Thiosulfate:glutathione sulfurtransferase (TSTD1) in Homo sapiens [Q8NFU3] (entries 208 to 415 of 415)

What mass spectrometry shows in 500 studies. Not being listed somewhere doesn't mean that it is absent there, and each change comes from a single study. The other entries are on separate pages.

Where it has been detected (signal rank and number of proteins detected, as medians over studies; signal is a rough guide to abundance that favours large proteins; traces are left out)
- CD34+ bone marrow cells; #2200 of 4100 (1 study)
- iPSC-derived myoblasts; #2600 of 5700 (1 study)
- bronchial epithelial cells (Homo sapiens with Severe acute respiratory syndrome-related coronavirus); #2600 of 5400 (1 study)
- AML cells; #2600 of 5400 (2 studies, 2400 to 2800)
- CaOV3 cells; #2500 of 5000 (1 study)
- bronchial epithelial cells (Homo sapiens with Severe acute respiratory syndrome coronavirus 2); #2600 of 5400 (1 study)
- head and neck squamous cell carcinoma tumor; #3400 of 9200 (1 study)
- femoral artery; #2200 of 3600 (1 study)
- urinary bladder; #2400 of 4600 (1 study)
- COR-L24 cells; #3300 of 8500 (1 study)
- HUVEC; #3400 of 8900 (2 studies, 2900 to 4000)
- sensorimotor cortex; #2100 of 3200 (1 study)
- bronchial epithelial cells; #2500 of 4600 (2 studies, 2400 to 2600)
- nasal mucosa; #2300 of 4000 (1 study)
- aortic endothelial cells; #3400 of 8600 (1 study)
- SD-1 cells; #2800 of 5700 (1 study)
- NIH:OVCAR-3 cells; #2600 of 4900 (1 study)
- ChiPS4 cells; #2300 of 3900 (1 study)
- iPSC-derived cardiac cells; #3100 of 6800 (1 study)
- liver metastasis; #3100 of 7000 (1 study)
- T-ALL cells; #3200 of 7500 (1 study)
- EOL-1 cells; #2900 of 5900 (1 study)
- NCI-H660 cells; #3700 of 9500 (1 study)
- Calu-3 cells (Homo sapiens with Severe acute respiratory syndrome coronavirus 2); #3300 of 7400 (3 studies, 2600 to 4800)
- KMS-34 cells; #2600 of 4700 (1 study)
- LP-1 cells; #3500 of 8100 (1 study)
- white matter; #2600 of 4700 (2 studies, 1800 to 3500)
- heart left ventricle; #3200 of 6800 (2 studies, 2800 to 3500)
- right atrial appendage; #2400 of 3900 (1 study)
- PeTa cells; #2400 of 3700 (1 study)
- MDA-MB-415 cells; #2500 of 4000 (1 study)
- frontal cortex; #2800 of 5100 (2 studies, 1700 to 3900)
- BT-20 cells; #3100 of 6000 (2 studies, 1200 to 5000)
- SW480 cells; #3500 of 7900 (5 studies, 2300 to 3800)
- PEER cells; #2300 of 3400 (1 study)
- HGEK-16 gingival keratinocytes (Homo sapiens with Aggregatibacter aphrophilus); #2300 of 3300 (1 study)
- occipital artery; #2600 of 4200 (1 study)
- kidney tubulointerstitium; #3300 of 6800 (1 study)
- stem cell-derived cerebral organoids; #3000 of 5600 (1 study)
- KG-1a cells; #3100 of 6000 (1 study)
- SW620 cells; #3600 of 7900 (1 study)
- HEK293 cells; #3400 of 7100 (6 studies, 200 to 4600)
- U2OS cells; #3100 of 5900 (8 studies, middle half 2500 to 3300)
- PANC-1 cells; #3600 of 7800 (3 studies, 3400 to 4800)
- craniopharyngioma; #3000 of 5300 (1 study)
- telencephalic organoids; #3100 of 5900 (1 study)
- urothelial cells; #3600 of 7500 (1 study)
- substantia nigra; #3000 of 5000 (2 studies, 2500 to 3400)
- high-grade glioma; #2800 of 4600 (1 study)
- neural progenitor cells; #3400 of 6500 (2 studies, 2800 to 3900)
- BT-549 cells; #3600 of 7200 (2 studies, 2700 to 4400)
- monocyte-derived macrophages; #2900 of 4600 (2 studies, 2300 to 3400)
- valve interstitial cells; #3700 of 7600 (1 study)
- trophectoderm-like cells; #3900 of 8600 (1 study)
- pelvis; #3200 of 5400 (1 study)
- prefrontal cortex; #4000 of 8500 (1 study)
- iPS cells; #3700 of 7100 (2 studies, 2800 to 4500)
- acute myeloid leukemia cells; #2900 of 4300 (1 study)
- urothelial cells (Homo sapiens with BK polyomavirus); #3800 of 7500 (1 study)
- tumor; #3500 of 6200 (1 study)
- oral squamous cell carcinoma; #3000 of 4600 (1 study)
- LS180 cells; #4600 of 11000 (1 study)
- N/TERT-1 keratinocytes; #3700 of 6900 (1 study)
- embryoid bodies; #4400 of 9500 (1 study)
- T2 cells; #3100 of 4700 (1 study)
- cultured cancer cells; #4100 of 8300 (1 study)
- N/TERT keratinocytes; #3100 of 4700 (1 study)
- HL-60 cells; #3400 of 5500 (2 studies, 2800 to 3900)
- AML blasts; #3200 of 5000 (1 study)
- SKOV3-IP1 cells; #3600 of 6300 (1 study)
- SK-N-SH cells (Homo sapiens with Severe acute respiratory syndrome coronavirus 2); #3100 of 4600 (1 study)
- umbilical vein endothelial cells; #3700 of 6500 (1 study)
- peripheral blood leukemia cells; #3500 of 5700 (2 studies, 3300 to 3800)
- pancreatic stroma; #3400 of 5300 (1 study)
- KYSE-270 cells; #4300 of 8300 (1 study)
- hippocampal graft (Homo sapiens with Mus musculus); #4200 of 7600 (1 study)
- RC-K8 cells; #4200 of 7800 (1 study)
- renal proximal tubular epithelial cells; #4200 of 7500 (1 study)
- MDA-MB-231 cells; #4000 of 7000 (5 studies, 3100 to 5200)
- LS1034 cells; #4300 of 7900 (1 study)
- vertebra; #3700 of 5700 (1 study)
- kidney tubular epithelial cells; #4700 of 9200 (1 study)
- renal proximal tubular epithelial cells (Homo sapiens with BK polyomavirus); #4300 of 7500 (1 study)
- interventricular septum; #3700 of 5400 (1 study)
- IGROV1 cells; #3600 of 5200 (1 study)
- PLB-985 cells; #3800 of 5900 (1 study)
- DKFZ-BT40 cells; #3800 of 5600 (1 study)
- THP-1 cells; #4000 of 6100 (1 study)
- metastatic pancreatic ductal adenocarcinoma tumor; #4200 of 7000 (1 study)
- blood outgrowth endothelial cells; #4600 of 8300 (1 study)
- Ramos cells; #4100 of 6600 (3 studies, 3100 to 4300)
- ARPE-19 cells; #4700 of 8300 (1 study)
- prostate cancer cells; #4700 of 8400 (2 studies, 4500 to 5000)
- NCI-H929 cells; #4800 of 8500 (1 study)
- MM6 cells; #4100 of 5900 (1 study)
- SU.86.86 cells; #4900 of 7900 (1 study)
- RCC4 cells; #4400 of 6300 (1 study)
- cardiac endothelial cells; #5100 of 8400 (1 study)
- A375 cells; #5500 of 9000 (1 study)
- OCI-Ly1 cells; #5400 of 7900 (1 study)
- kidney endothelial cells; #5600 of 8500 (1 study)
- MIA PaCa-2 cells; #5600 of 8600 (1 study)
- foreskin fibroblasts; #5800 of 8800 (1 study)
- brain endothelial cells; #5700 of 8500 (1 study)
- lung endothelial cells; #5800 of 8500 (1 study)
- SK-MEL-28 cells; #6700 of 11000 (1 study)

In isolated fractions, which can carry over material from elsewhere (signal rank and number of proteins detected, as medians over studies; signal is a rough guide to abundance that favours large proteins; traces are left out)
- seminal plasma, extracellular vesicles; #220 of 2200 (1 study)
- stomach, ultrafiltrate below 10 kDa; #340 of 1700 (1 study)
- urine, extracellular vesicles; #380 of 1600 (2 studies, 360 to 380)
- induced pluripotent stem cells, mitochondria-enriched membranes; #890 of 3300 (1 study)
- LS1034 cells, culture medium; #1400 of 5700 (1 study)

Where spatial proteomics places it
- cytosol; NCI-H2009 cells, NCI-H727 cells
- endoplasmic reticulum (UniProt gives cytoplasm and perinuclear region); iNeurons

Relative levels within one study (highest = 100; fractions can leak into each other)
- prostate cancer cell lines 100, breast cancer cell lines 64, large intestine cancer cell lines 56, stomach cancer cell lines 40, down to central nervous system cancer cell lines 7
- SK-BR-3 cells 100, LCC2 cells 65, MCF7 cells 51, HCC70 cells 40, down to BT-549 cells 23
- T47D cells 100, HCC1419 cells 32, MCF7 cells 25, HCC38 cells 24, down to CAL-51 cells 17
- hepatocytes 100, Kupffer cells 48
- embryoid bodies 100, embryonic stem cells 44, foreskin fibroblasts 34
- KG-1 cells 100, SD-1 cells 86, EOL-1 cells 78, KG-1a cells 67, down to UT-7 cells 30
- TALL-104 cells 100, COG-LL-394h cells 83, MOLT-14 cells 80, MHH-CALL-2 cells 78, down to SUP-B15 cells 19
- TT cells 100, COR-L24 cells 26, KYSE-270 cells 11, SU.86.86 cells 8
- embryonic stem cells 100, 2102Ep cells 13
- adipocytes 100, white adipose tissue 73, stromal vascular fraction 20
- SNU-387 cells 100, PH5CH hepatocytes 35, HuH-1 cells 33, Huh7 cells 19, down to Hep3B cells 16
- NCI-H2030 cells 100, A431 cells 50, MCF7 cells 44
- SNU-387 cells 100, PH5CH cells 36, HuH-1 cells 33, Huh7 cells 20, down to PH5CH-LTm cells 7
- NCI-H1975 cells culture medium 100, NCI-H1437 cells culture medium 59, NCI-H23 cells culture medium 45
- OVSAHO cells 100, CaOV3 cells 84, NIH:OVCAR-3 cells 74, KURAMOCHI cells 38, down to JHOC-5 cells 22
- gastric tumor tissue immune cells 100, gastric tumor tissue 97, gastric tumor stroma 43

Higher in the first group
- 22Rv1 prostate cancer cells vs benign RWPE-1 cells, both in MEM — human 22Rv1 prostate cancer cells vs human RWPE-1 benign prostate epithelial cells — 1.8-fold (n=3)
- gefitinib (48 h) vs untreated, both with control siRNA — human A431 epidermoid carcinoma cells — 1.4-fold (n=3)
- triple-negative breast tumor vs matched adjacent non-tumor tissue — surgically resected breast tissue from patients with triple-negative breast cancer — 2-fold (n=9)
- STBD1 siRNA knockdown vs control siRNA — human clear cell renal cell carcinoma (ccRCC) cell line cells — 1.6-fold (n=3)
- Torin vs DMSO — cultured human cells (FamC set) — 1.4-fold (n=4)
- embryoid body differentiation vs undifferentiated stem cells — embryoid bodies differentiated from human HS980 embryonic stem cells vs human HS980 embryonic stem cells — 2.2-fold (n=3)
- CSC-enriched spheroids in serum-free 3D culture vs adherent parental cells in serum-containing medium — human HCT116 colorectal cancer cells — quantified only in CSC spheroids (n=3)
- GTPBP8 knockout vs wild type — mitochondria isolated from human HEK293 cells — 4.3-fold (n=3)
- ATP5F1B knockout vs wild type — human HEK293 cells — 2.1-fold (n=3)
- SDHA knockout vs control — human HEK293 cells — 1.8-fold (n=3)
- sodium butyrate (0.5 mM, 5 days) vs undifferentiated — human HL-60 clone 15 cells — 2.2-fold (n=4)
- PHD2 and GSTP1 double knockout vs control — human HT29 colorectal cancer cells — 1.7-fold (n=3)
- 10 µM DUBTAC A1 (48 h) vs DMSO — human Huh7 cells — 1.6-fold (n=3)
- iPSC 201B7 vs parental dermal fibroblasts — human induced pluripotent stem cells 201B7 vs human dermal fibroblasts HDF1388 in culture — quantified only in iPSC (n=3)
- day 60 vs day 5 of maturation, wild type — human iPSC-derived cardiomyocytes — quantified only in WT day 60 flat (n=3)
- apical-out suspension culture vs Matrigel culture, both in differentiation medium for 6 days — human jejunal enteroids derived from adult stem cells — 2.1-fold (n=4)
- erdafitinib-resistant vs parental — human JMSU1 bladder cancer cells — 2.1-fold (n=3)
- aortic valve stenosis vs mitral valve regurgitation — left ventricular myocardial tissue of human adults — 2-fold (n=17)
- 10 nM R1881 vs ethanol vehicle — human LNCaP cells grown in charcoal-stripped serum medium — 1.7-fold (n=3)
- lung adenocarcinoma vs matched adjacent normal lung — surgically resected lung tissue from lung adenocarcinoma patients — 3.8-fold (n=22)
- STARD7 shRNA knockdown vs control shRNA — human MCF7 breast cancer cells — 1.8-fold (n=3)
- formalin-fixed paraffin-embedded vs fresh frozen preservation — WHO grade I meningioma tumour tissue from patients — 4-fold (n=8)
- RMC-7977 (168 h) vs DMSO — human PANC-1 pancreatic cancer cells — 1.6-fold (n=3)
- day 59 duct-like organoids vs day 13 pancreatic progenitors — pancreatic cells differentiated in vitro from human embryonic stem cell line HUES8 — 1.3-fold (n=3)
- 500 nM brequinar (7 days) vs DMSO — human PaTu-8902 pancreatic cancer cells — 2.7-fold (n=3)
- 5 uM brequinar (7 days) vs DMSO — human PaTu-8902 pancreatic cancer cells — 3-fold (n=3)

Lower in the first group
- PeS-9 (4 µM, 48 h) vs DMSO vehicle — human 22Rv1 prostate cancer cells — 2-fold (n=3)
- adrenocortical tumour vs normal adrenal tissue — adrenal gland tissue from children — 2-fold (n=32)
- EBV infection (2 days) vs uninfected — primary B cells isolated from human peripheral blood and cultured — 1.9-fold (n=3)
- EBV infection (4 days) vs uninfected — primary B cells isolated from human peripheral blood and cultured — 4.1-fold (n=3)
- EBV infection (7 days) vs uninfected — primary B cells isolated from human peripheral blood and cultured — 4.4-fold (n=3)
- EBV infection (14 days) vs uninfected — primary B cells isolated from human peripheral blood and cultured — 3.6-fold (n=3)
- EBV infection (28 days) vs uninfected — primary B cells isolated from human peripheral blood and cultured — 3.8-fold (n=3)
- 96 h after BCR stimulation vs before stimulation — primary chronic lymphocytic leukemia B cells from peripheral blood of patients, cultured ex vivo — 2.1-fold (n=6)
- cortical organoids (IDMA medium) vs undifferentiated iPSCs — 10-week cortical organoids differentiated from human induced pluripotent stem cells vs human induced pluripotent stem cells (UCLiOO017-A-1 line) — quantified only in iPSC (n=3)
- active eosinophilic esophagitis vs controls without active disease — esophageal biopsies from people — 1.6-fold (n=15)
- Alzheimer's disease (Braak 4-6) vs non-demented controls (Braak 0-3) — frontal cortex tissue homogenates from human donors — 2.5-fold (n=30)
- cerebral amyloid angiopathy vs non-demented controls (Braak 0-3) — frontal cortex tissue homogenates from human donors — 1.6-fold (n=5)
- gefitinib-resistant HCC827/GR vs parental HCC827 — human HCC827 lung adenocarcinoma cells — 2-fold (n=3)
- KRAS G13D vs wild-type KRAS expression — human HEK293 Flp-In T-REx cells with tetracycline-induced KRAS-APEX2 fusion — 1.6-fold (n=3)
- middle-dose deoxynivalenol vs DMSO vehicle — differentiated human HepaRG hepatocyte-like cells — 1.5-fold (n=4)
- HNF4A SUMO consensus motif mutant (K365R, D367A) vs wild type, at day 9 — hepatic progenitor cells (day 9 of differentiation) derived from human embryonic stem cells — 2-fold (n=4)
- iPSC-derived endothelial cells (day 21) vs undifferentiated iPSCs — human iPSC-derived endothelial cells vs human induced pluripotent stem cells — quantified only in iPSC (n=3)
- day 5 vs day 0 of doxycycline-induced NGN3 differentiation — human NGN3-inducible iPSC-derived neurons (NGN3m line) differentiated in culture — quantified only in Day 0 (n=3)
- day 4 of differentiation vs day 0 iPSCs — human Ff-I01 iPSCs differentiated into hepatocyte-like cells in 2D culture — 1.6-fold (n=2)
- day 7 of differentiation vs day 0 iPSCs — human Ff-I01 iPSCs differentiated into hepatocyte-like cells in 2D culture — 3-fold (n=3)
- day 9 of differentiation vs day 0 iPSCs — human Ff-I01 iPSCs differentiated into hepatocyte-like cells in 2D culture — 2.1-fold (n=3)
- day 11 of differentiation vs day 0 iPSCs — human Ff-I01 iPSCs differentiated into hepatocyte-like cells in 2D culture — 2.2-fold (n=3); this study has 3 more such comparisons
- lung tumor vs normal tumor-adjacent tissue — lung tissue of non-small cell lung cancer patients — 1.6-fold (n=25)
- fibrotic uninvolved airways vs non-fibrotic control airways — airway cells laser-microdissected from human lung tissue sections — 2.9-fold (n=6)
- fibrotic honeycomb airways vs non-fibrotic control airways — airway cells laser-microdissected from human lung tissue sections — 3.3-fold (n=6)
- classical Hodgkin lymphoma cells vs small lymphocytic lymphoma cells — laser-microdissected cells from FFPE lymph node tissue of a patient with composite lymphoma — 2.5-fold (n=4, technical repeats)
- tamoxifen-resistant (TAMR) vs parental, both serum-starved and unstimulated — human MCF7 breast cancer cells — 2.3-fold (n=3)
- tamoxifen-resistant (TAMR) cells with 4-hydroxytamoxifen vs parental cells in normal medium — human MCF7 breast cancer cells — 2.8-fold (n=3)
- pancreatoblastoma vs normal — formalin-fixed paraffin-embedded pancreas tissue from people — 1.7-fold (n=9)
- pancreatic ductal adenocarcinoma vs normal — formalin-fixed paraffin-embedded pancreas tissue from people — 2.1-fold (n=9)
- PC3 prostate cancer cells vs benign RWPE-1 cells, both in MEM — human PC3 prostate cancer cells vs human RWPE-1 benign prostate epithelial cells — quantified only in RWPE-1 MEM (n=3)
- signet ring carcinoma cells vs non-cancerous epithelial cells — laser-microdissected cells from formalin-fixed prostate tissue of a patient with signet ring cell carcinoma — 1.7-fold (n=3)
- 48 h after enzymatic dissociation vs undissociated monolayer — human induced pluripotent stem cell-derived retinal pigment epithelium monolayers — 1.4-fold (n=3)
- 2 days after wounding vs 1 day after wounding — full-thickness skin biopsies from leg wounds of healthy older adults — 1.4-fold (n=14)
- 7 days after wounding vs 1 day after wounding — full-thickness skin biopsies from leg wounds of healthy older adults — 1.5-fold (n=14)
- 4 days vs 0 min of differentiation — human pluripotent stem cells differentiating into cerebral organoids — 1.3-fold (n=4)
- 8 days vs 0 min of differentiation — human pluripotent stem cells differentiating into cerebral organoids — 1.5-fold (n=4)

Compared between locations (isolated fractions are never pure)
- primary adipocytes vs stromal vascular fraction — Homo sapiens — 4.9-fold higher (n=7)
- immune-enriched vs tumor-enriched cellular neighborhood — archival FFPE triple-negative breast cancer tissue, laser-microdissected cellular neighborhoods — 2.1-fold lower (n=4)
- nucleus vs cytosol, resting cells — Homo sapiens CD4+ T cells — 3.4-fold lower (n=3)
- membrane/organelle fraction vs cytosol, resting cells — Homo sapiens CD4+ T cells — 2.3-fold lower (n=3)
- cultured fibroblasts vs cultured keratinocytes — Homo sapiens — 8.2-fold lower (n=5)
- embryonic stem cells vs foreskin fibroblasts — Homo sapiens — quantified only in hESCs (n=3)
- tumor cell regions vs cancer-associated fibroblast regions — Homo sapiens — 2.2-fold higher (n=3)
- hepatic stellate cells vs hepatocytes — Homo sapiens — quantified only in Hepatocytes (n=3)
- KURAMOCHI vs OVSAHO cells — Homo sapiens — 2.6-fold lower (n=6)
- KURAMOCHI vs NIHOVCAR3 cells — Homo sapiens — 1.9-fold lower (n=6)
- KURAMOCHI vs CAOV3 cells — Homo sapiens — 2.1-fold lower (n=6)
- liver sinusoidal endothelial cells vs hepatocytes — Homo sapiens — quantified only in Hepatocytes (n=3)
- hSYN1::dTomato+ neurons vs SOX2::EGFP+ progenitors at day 40 — Homo sapiens — 1.6-fold higher (n=3)
- hSYN1::dTomato+ neurons vs SOX2::EGFP+ progenitors at day 120 — Homo sapiens — 1.7-fold higher (n=3)
- whole adipose tissue vs stromal vascular fraction — Homo sapiens — 3.8-fold higher (n=7)

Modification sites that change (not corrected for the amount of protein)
- S8 phosphorylation (Q8NFU3): 10% serum (10 min) vs untreated — human DLD-1 cells — 14-fold lower (n=4)